**Lipophilic metabolites of field-collected Thesium chinense roots by GC-TOF-MS**

Thesium chinense is a root hemiparasite that attaches to the roots of grasses and other host plants through specialized organs called haustoria. Roots were hand-sectioned from plants dug from a riverside grassland and rinsed to reduce surface contamination. The lipophilic phase of a chloroform–methanol–water extract was analysed by gas chromatography–time-of-flight mass spectrometry, which detects free fatty acids, sterols and other small volatile or derivatizable compounds.

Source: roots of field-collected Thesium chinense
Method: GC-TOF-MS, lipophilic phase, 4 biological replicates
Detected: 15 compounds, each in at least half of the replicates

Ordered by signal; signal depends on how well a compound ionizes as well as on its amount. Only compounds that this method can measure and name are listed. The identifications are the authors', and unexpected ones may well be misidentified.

Stearic acid
Palmitic acid
Phosphoric acid
Stigmasterol
Cholesterol
Lactic acid
beta-Sitosterol
alpha-Linolenic acid
Behenic acid
Glycerol 3-phosphate
myo-Inositol 1-phosphate
Linoleic acid
2-Hydroxypyridine
Phytol
Myristic acid

Saturated fatty acids, chiefly stearic and palmitic acid, lead the list, followed by phosphoric acid and the sterols stigmasterol and cholesterol. The very long chain fatty acid behenic acid (C22) is also detected. Free fatty acids measured this way may partly come from breakdown of membrane or storage lipids during extraction.